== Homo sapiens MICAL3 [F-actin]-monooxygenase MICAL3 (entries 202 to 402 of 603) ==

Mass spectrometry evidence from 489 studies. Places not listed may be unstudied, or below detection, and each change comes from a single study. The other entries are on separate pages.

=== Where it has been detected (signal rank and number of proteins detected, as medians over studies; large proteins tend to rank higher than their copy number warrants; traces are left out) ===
* bronchial epithelial cells (Homo sapiens with Severe acute respiratory syndrome-related coronavirus): #3100 of 5400 (1 study)
* KM12C cells: #3400 of 6800 (1 study)
* H441 cells: #3700 of 7700 (2 studies, 3600 to 3700)
* HEK293 cells: #3600 of 7200 (22 studies, middle half 2300 to 4400)
* colorectal cancer organoids: #3300 of 6300 (2 studies, 2800 to 3900)
* mesenchymal stem cells: #3500 of 6900 (2 studies)
* kidney cortex: #3300 of 6200 (1 study)
* HFF-1 cells: #3400 of 6500 (2 studies, 1900 to 5000)
* HFFF-TERT fibroblasts (Homo sapiens with Human betaherpesvirus 5): #3600 of 7000 (2 studies, 2400 to 4700)
* SH-SY5Y cells: #3900 of 8400 (9 studies, middle half 3000 to 4100)
* hepatic stellate cells: #3400 of 6400 (1 study)
* cardiac fibroblasts: #2700 of 3900 (1 study)
* bronchial epithelial cells: #3200 of 5500 (1 study)
* low-grade serous ovarian carcinoma cell lines: #3200 of 5500 (1 study)
* lentoid bodies: #4000 of 8700 (1 study)
* pancreatic islets: #3300 of 5800 (2 studies, 2600 to 4000)
* HUVEC-CS cells: #3300 of 5900 (1 study)
* bronchial epithelial cells (Homo sapiens with Severe acute respiratory syndrome coronavirus 2): #3200 of 5400 (1 study)
* HMC3 cells: #3900 of 8100 (2 studies, 2800 to 5000)
* LPS141 cells: #3600 of 6600 (1 study)
* A549 cells (Homo sapiens with Influenza B virus): #3200 of 5300 (1 study)
* HEK293 Flp-In cells: #4000 of 8400 (1 study)
* brain organoids (Homo sapiens with Oropouche virus): #3200 of 5200 (1 study)
* MNT-1 cells: #3300 of 5800 (2 studies, 2500 to 4200)
* THP-1 cells: #3300 of 5700 (2 studies, 2000 to 4700)
* MDA-MB-231 cells: #3600 of 6600 (11 studies, middle half 2300 to 4100)
* K562 cells: #3800 of 7300 (11 studies, middle half 3300 to 4200)
* HLE-B3 cells: #3000 of 4600 (1 study)
* fibroblasts: #3800 of 7300 (3 studies, 740 to 4500)
* Jurkat cells: #4100 of 8400 (2 studies, 2100 to 6000)
* peripheral blood mononuclear cells: #3400 of 5700 (2 studies, 3200 to 3500)
* U937 cells: #3800 of 7300 (1 study)
* MCF7 cells: #3900 of 7800 (9 studies, middle half 3700 to 4300)
* testis: #3400 of 5700 (1 study)
* myocardium: #3500 of 6000 (1 study)
* AMO-1 cells: #3300 of 5300 (1 study)
* SCC13 cells: #3000 of 4400 (1 study)
* 293T cells (Homo sapiens with Severe acute respiratory syndrome coronavirus 2): #3900 of 7600 (1 study)
* SaOS-2 cells: #3800 of 7000 (1 study)
* kidney tubules: #3200 of 5000 (1 study)
* KM12SM cells: #3700 of 6700 (1 study)
* right atrium: #3300 of 5200 (2 studies, 3000 to 3500)
* medulloblastoma tumor: #4100 of 8300 (1 study)
* 293T cells: #4000 of 7600 (1 study)
* OVCAR-3 cells: #4300 of 8700 (2 studies, 4100 to 4400)
* Huh7 cells (Homo sapiens with Severe acute respiratory syndrome coronavirus 2): #4000 of 7600 (1 study)
* prostate cancer cells: #4200 of 8400 (2 studies, 3700 to 4700)
* HPNE cells: #3300 of 4900 (1 study)
* SK-MEL-2 cells: #3800 of 6600 (1 study)
* KM12 cells: #3800 of 6700 (1 study)
* LX-2 cells: #4000 of 7300 (2 studies, 3500 to 4500)
* colon: #3500 of 5600 (2 studies, 2600 to 4400)
* MCF10A cells: #4000 of 7400 (3 studies, 2900 to 4600)
* left atrium: #3400 of 5300 (1 study)
* iPSC-derived microglia: #3800 of 6500 (1 study)
* cancer cell lines: #3900 of 6900 (2 studies, 3300 to 4600)
* lung: #4700 of 9800 (2 studies, 4600 to 4800)
* colon cancer cells: #3700 of 6100 (1 study)
* medulloblastoma: #4200 of 7700 (2 studies, 4100 to 4200)
* NT2-D1 cells: #3300 of 4800 (1 study)
* embryoid bodies: #4000 of 7200 (1 study)
* BT-474 cells: #4100 of 7300 (2 studies, 3200 to 4900)
* HCCLM3 cells: #3700 of 5800 (1 study)
* TEX cells: #3900 of 6800 (1 study)
* PANC-1 cells: #4200 of 7800 (3 studies, 2600 to 5000)
* T-REx-293 cells: #4500 of 8900 (1 study)
* bladder cancer cell lines: #3400 of 4900 (1 study)
* SK-N-BE(2) cells (Homo sapiens with Human alphaherpesvirus 3): #3600 of 5600 (1 study)
* head and neck squamous cell carcinoma tumor: #4600 of 9200 (1 study)
* intestinal organoid monolayers (Homo sapiens with microbial community): #3900 of 6300 (1 study)
* BJ-5ta cells: #3900 of 6400 (1 study)
* SW480 cells: #4400 of 8200 (4 studies, 3300 to 5800)
* pancreas: #3900 of 6400 (2 studies, 3700 to 4200)
* Calu-3 cells (Homo sapiens with Severe acute respiratory syndrome coronavirus 2): #4200 of 7400 (3 studies, 1400 to 4400)
* fibroblasts (Homo sapiens with Human betaherpesvirus 5): #4100 of 6900 (1 study)
* LNCaP cells: #4000 of 6700 (3 studies, 3200 to 4100)
* DLD-1 cells: #4700 of 9300 (2 studies, 4600 to 4800)
* T47D cells: #4100 of 6900 (1 study)
* luminal progenitor cells: #3800 of 5800 (1 study)
* Calu-3 cells: #4300 of 7400 (2 studies, 4000 to 4600)
* cholangiocytes: #4300 of 7500 (1 study)
* liver: #4200 of 7000 (3 studies, 3600 to 4800)
* colorectal tumor: #4500 of 8000 (2 studies, 3800 to 5200)
* MCF7 and T47D cells: #4300 of 7400 (1 study)
* thoracic aorta: #4200 of 6800 (1 study)
* TIG-3 cells: #4100 of 6700 (1 study)
* induced pluripotent stem cells: #4500 of 8000 (5 studies, 4200 to 6000)
* DKFZ-BT66 cells: #3800 of 5700 (1 study)
* NCI-H1975 cells: #4500 of 7900 (1 study)
* KYSE-270 cells: #4600 of 8300 (1 study)
* kidney: #4100 of 6400 (1 study)
* iPSC-derived macrophages: #4900 of 9100 (1 study)
* IMR-90 cells: #4500 of 7500 (1 study)
* HFFF2 cells (Homo sapiens with Human betaherpesvirus 5): #4300 of 6800 (1 study)
* SK-N-BE(2) cells: #4200 of 6600 (2 studies, 3400 to 5000)
* germinal vesicle oocytes: #4000 of 6000 (1 study)
* OV231 cells: #4400 of 7200 (1 study)
* VL-17A cells: #4100 of 6100 (1 study)
* HepG2 cells: #4800 of 8200 (5 studies, 1800 to 6500)
* TT cells: #4700 of 8100 (1 study)
* HAP1 cells: #4500 of 7200 (7 studies, 3800 to 5300)
* PC-3 cells: #4600 of 7600 (3 studies, 4200 to 4600)
* cervical squamous cell carcinoma cells: #4200 of 6300 (1 study)
* bone marrow mesenchymal stromal cells: #4000 of 5800 (1 study)
* cultured cancer cells: #4800 of 8300 (1 study)
* AC16 cells: #4300 of 6500 (2 studies, 4100 to 4400)
* HT-29 cells: #4800 of 8300 (4 studies, 2200 to 6300)
* endothelial colony forming cells: #4900 of 8300 (1 study)
* colorectal adenoma: #4300 of 6300 (2 studies, 3600 to 5000)
* H460 cells: #4400 of 6500 (1 study)
* SK-MEL-147 cells: #4900 of 8000 (1 study)
* PEO1 cells: #4400 of 6300 (1 study)
* DAOY cells: #4600 of 7000 (1 study)
* BE(2)-C cells: #4800 of 7400 (1 study)
* pancreatic tumor: #5100 of 8200 (2 studies)
* BLM cells: #5000 of 7700 (1 study)
* OECM-1 cells: #4600 of 6700 (1 study)
* prostate cancer organoids: #4800 of 7100 (1 study)
* articular chondrocytes: #4900 of 7200 (1 study)
* N/TERT-1 keratinocytes: #4700 of 6900 (1 study)
* Flp-In 293 cells: #5000 of 7700 (1 study)
* SW1463 cells: #5500 of 8600 (1 study)
* OV81.2 cells: #5000 of 7200 (1 study)
* NCI-H660 cells: #5800 of 9500 (1 study)
* A431 cells: #5400 of 8000 (2 studies, 5400 to 5500)
* LP-1 cells: #5500 of 8100 (1 study)

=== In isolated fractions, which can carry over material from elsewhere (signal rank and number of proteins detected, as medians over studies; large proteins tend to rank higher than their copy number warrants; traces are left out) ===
* AC16 cells, extracellular vesicles: #120 of 2000 (1 study)
* iPSC-derived motor neurons, synaptosomes: #240 of 3300 (1 study)
* Huh7 cells, cytoplasm: #480 of 5700 (1 study)
* angular gyrus, sarkosyl-insoluble fraction: #630 of 7500 (1 study)
* cerebral cortex, synaptoneurosomes: #540 of 5400 (1 study)
* fibroblasts, cytosol: #710 of 6100 (1 study)
* fibroblasts, cytosol (Homo sapiens with Murine respirovirus): #700 of 5900 (1 study)
* fibroblasts, organelles (Homo sapiens with Murine respirovirus): #1100 of 6700 (1 study)
* Jurkat cells, extracellular vesicles: #890 of 4600 (1 study)
* fibroblasts, organelles: #1100 of 6700 (1 study)
* fibroblasts, nucleus (Homo sapiens with Murine respirovirus): #1100 of 6600 (1 study)
* brain white matter, myelin: #980 of 4600 (1 study)
* fibroblasts, nucleus: #1200 of 6600 (1 study)
* HEK293T cells, microsomes: #1400 of 5600 (1 study)
* HEK293T cells, extracellular vesicles: #1200 of 4200 (1 study)

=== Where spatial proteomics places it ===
* cytosol: U2OS cells, HEK293 cells, SGBS preadipocytes, A549 cells
* cytosol, including cytoskeleton: HCC827 cells, NCI-H322 cells, U251 cells

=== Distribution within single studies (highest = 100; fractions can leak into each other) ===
* kidney cancer cell lines 100, skin cancer cell lines 85, biliary tract cancer cell lines 83, thyroid cancer cells 82, down to autonomic ganglia cancer cell lines 44
* BT-549 cells 100, HCC1187 cells 77, HCC1569 cells 74, HCC1937 cells 73, down to MCF7 cells 44
* HCC38 cells 100, HCC1143 cells 86, SUM149PT cells 50, MDA-MB-157 cells 50, down to MCF7 cells 33
* BT-549 cells 100, MDA-MB-453 cells 80, HCC1599 cells 76, MDA-MB-468 cells 74, down to SUM185PE cells 49
* foreskin fibroblasts 100, embryoid bodies 42, induced pluripotent stem cells 33
* RKO cells 100, induced pluripotent stem cells 50, HT-29 cells 44
* SH-4 cells 100, SK-MEL-1 cells 96, G-361 cells 71, A375 cells 50, down to RPMI-7951 cells 32
* KOPN-8 cells 100, TMD5 cells 96, 380 cells 87, MHH-CALL-2 cells 74, down to ALL-SIL cells 22
* COR-L24 cells 100, SU.86.86 cells 57, KYSE-270 cells 29, TT cells 27
* SK-N-AS cells 100, CAL-33 cells 95, HEK293T cells 62, Jurkat cells 28
* HLF cells 100, HLE cells 99, Huh7 cells 83, Hep3B cells 73, down to PLC/PRF/5 cells 8
* MIA PaCa-2 cells 100, HPAC cells 56, AsPC-1 cells 45, PANC-1 cells 35, down to Panc 10.05 cells 33
* HLF cells 100, HLE cells 99, Huh7 cells 84, Hep3B cells 74, down to PLC/PRF/5 cells 8
* NCI-H1975 cells culture medium 100, NCI-H1437 cells culture medium 94, NCI-H23 cells culture medium 29
* CaOV3 cells 100, SK-OV-3 cells 49, JHOC-5 cells 30, ES-2 cells 25, down to A2780 cells 10

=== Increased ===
* osteogenic induction for 14 days vs growth medium (day 0), mock control cells — human ASC/TERT1 adipose-derived mesenchymal stem cells carrying an empty vector — 1.7-fold (n=3)
* osteogenic induction for 14 days vs growth medium (day 0), control shRNA cells — human ASC/TERT1 adipose-derived mesenchymal stem cells carrying a control shRNA vector — 1.8-fold (n=3)
* differentiated cells vs stem cells — differentiated epithelial cells of human colon organoids grown in vitro vs stem cells of human colon organoids grown in vitro — 1.7-fold (n=3)
* cortical organoids (IDMA medium) vs undifferentiated iPSCs — 10-week cortical organoids differentiated from human induced pluripotent stem cells vs human induced pluripotent stem cells (UCLiOO017-A-1 line) — 6.9-fold (n=3)
* cortical organoids (BrainPhys medium) vs undifferentiated iPSCs — 10-week cortical organoids differentiated from human induced pluripotent stem cells vs human induced pluripotent stem cells (UCLiOO017-A-1 line) — 5.7-fold (n=3)
* 14 days of differentiation (PBS) vs undifferentiated — human neural stem cells differentiated in culture for 14 days vs human neural stem cells in culture — 2.5-fold (n=3)
* TGFB1 (10 ng/mL, 48 h) vs untreated — human HCCLM3 hepatocellular carcinoma cells — 1.6-fold (n=3)
* auxin-induced UPF1 depletion (15 h) vs DMSO — human HCT116 cells with auxin-inducible degron-tagged UPF1 — 1.6-fold (n=5)
* auxin-induced UPF1 depletion (18 h) vs DMSO — human HCT116 cells with auxin-inducible degron-tagged UPF1 — 1.6-fold (n=5)
* SDHA knockout vs control — human HEK293 cells — 1.8-fold (n=3)
* Ngn2-induced neurons (18 days) vs hiPSCs — human hiPSC-derived Ngn2-induced neurons vs human hiPSCs — 5.4-fold (n=2)
* day 2 vs day 0 of neuronal differentiation — H9 human embryonic stem cells differentiating into induced neurons by NGN2 induction — 1.9-fold (n=2)
* day 4 vs day 0 of neuronal differentiation — H9 human embryonic stem cells differentiating into induced neurons by NGN2 induction — 1.8-fold (n=2)
* day 6 vs day 0 of neuronal differentiation — H9 human embryonic stem cells differentiating into induced neurons by NGN2 induction — 2-fold (n=2)
* day 8 vs day 0 of neuronal differentiation — H9 human embryonic stem cells differentiating into induced neurons by NGN2 induction — 2.2-fold (n=2); this study has 2 more such comparisons
* day 7 of neuronal induction vs undifferentiated iPSCs — human iPSC-derived cells carrying doxycycline-inducible NGN2, cultured feeder-free — 2.6-fold (n=3)
* day 14 of neuronal induction vs undifferentiated iPSCs — human iPSC-derived cells carrying doxycycline-inducible NGN2, cultured feeder-free — 3.3-fold (n=3)
* day 60 vs day 5 of maturation, wild type — human iPSC-derived cardiomyocytes — 10-fold (n=3)
* day 60 vs day 5 of maturation, cTnC D65A mutant — human iPSC-derived cardiomyocytes — 16-fold (n=3)
* day 17 of differentiation vs day 0 — human induced pluripotent stem cells differentiated into keratinocytes in culture — 1.6-fold (n=5)
* passage 0 vs day 17 of differentiation — human induced pluripotent stem cells differentiated into keratinocytes in culture — 1.6-fold (n=5)
* day 3 of neuronal differentiation vs undifferentiated iPSCs — human KOLF2.1J iPSCs differentiated into neurons in culture — 2.4-fold (n=5)
* day 7 of neuronal differentiation vs undifferentiated iPSCs — human KOLF2.1J iPSCs differentiated into neurons in culture — 2.8-fold (n=5)
* day 10 of neuronal differentiation vs undifferentiated iPSCs — human KOLF2.1J iPSCs differentiated into neurons in culture — 2.7-fold (n=5)
* day 14 of neuronal differentiation vs undifferentiated iPSCs — human KOLF2.1J iPSCs differentiated into neurons in culture — 3.1-fold (n=5); this study has 2 more such comparisons
* day 21 of differentiation vs day 0 iPSCs — human Ff-I01 iPSCs differentiated into hepatocyte-like cells in 2D culture — 1.9-fold (n=3)
* LNCaP prostate cancer cells vs benign RWPE-1 cells, both in MEM — human LNCaP prostate cancer cells vs human RWPE-1 benign prostate epithelial cells — 1.6-fold (n=3)
* day 15 of differentiation vs day 0, wild type — human LUHMES cells differentiated towards neurons in culture — 2.1-fold (n=3)
* squamous cell carcinoma vs adenocarcinoma — early-stage non-small cell lung cancer tumours — 1.4-fold (n=32)
* large cell neuroendocrine carcinoma vs adenocarcinoma — early-stage non-small cell lung cancer tumours — 1.3-fold (n=10)
* IGF1 supplementation vs none, day 3 of differentiation — primary human myotubes differentiated in culture from skeletal muscle myoblasts in serum-free medium — 1.8-fold (n=4)
* IGF1 supplementation vs none, day 5 of differentiation — primary human myotubes differentiated in culture from skeletal muscle myoblasts in serum-free medium — 1.7-fold (n=4)
* day 120 vs day 40 in hSYN1::dTomato+ neurons — hSYN1::dTomato-positive cells FACS-sorted from telencephalic organoids grown from human H9 dual reporter stem cells — 1.5-fold (n=3)
* 500 nM brequinar (7 days) vs DMSO — human PaTu-8902 pancreatic cancer cells — 1.3-fold (n=3)
* 5 uM brequinar (7 days) vs DMSO — human PaTu-8902 pancreatic cancer cells — 1.3-fold (n=3)
* PC3 prostate cancer cells vs benign RWPE-1 cells, both in MEM — human PC3 prostate cancer cells vs human RWPE-1 benign prostate epithelial cells — 1.6-fold (n=3)
* 48 h after enzymatic dissociation vs undissociated monolayer — human induced pluripotent stem cell-derived retinal pigment epithelium monolayers — 1.5-fold (n=3)
* heterozygous USP7 knockout vs wild type, undifferentiated — human SH-SY5Y neuroblastoma cells — 1.6-fold (n=3)
* differentiated vs undifferentiated, wild type — human SH-SY5Y neuroblastoma cells — 2.2-fold (n=3)
* day 90 vs day 60 — intact dorsal forebrain-enriched telencephalic organoids grown from human H9 embryonic stem cells — 1.5-fold (n=3)
* MVA infection (12 h) vs mock-infected (12 h) — PMA-differentiated human THP-1 macrophages — 1.5-fold (n=2)
* MVA infection with cytosine arabinoside (12 h) vs mock-infected (12 h) — PMA-differentiated human THP-1 macrophages — 1.6-fold (n=2)

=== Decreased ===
* dBET6-resistant vs parental — human A1847 ovarian cancer cells — 1.6-fold (n=4)